== Macaca mulatta Neuroserpin (SERPINI1) ==

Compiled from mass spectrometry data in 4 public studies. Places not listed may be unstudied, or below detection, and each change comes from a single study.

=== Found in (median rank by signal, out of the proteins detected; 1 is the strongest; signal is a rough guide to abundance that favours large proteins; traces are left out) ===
- cerebrospinal fluid	rank 190 of 750 (1 study)
- seminal plasma	rank 350 of 1600 (1 study)
- pituitary gland	rank 780 of 7200 (1 study)
- frontal pole	rank 2900 of 6000 (1 study)
- superior temporal gyrus	rank 3000 of 6000 (1 study)
- supramarginal gyrus	rank 3300 of 6200 (1 study)
- hypothalamus	rank 3800 of 6100 (1 study)

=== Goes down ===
- albumin-depleted amniotic fluid from pregnant rhesus macaques; gestation day 110 vs day 85: 1.4-fold (n=7)
- albumin-depleted amniotic fluid from pregnant rhesus macaques; gestation day 135 vs day 85: 1.4-fold (n=7)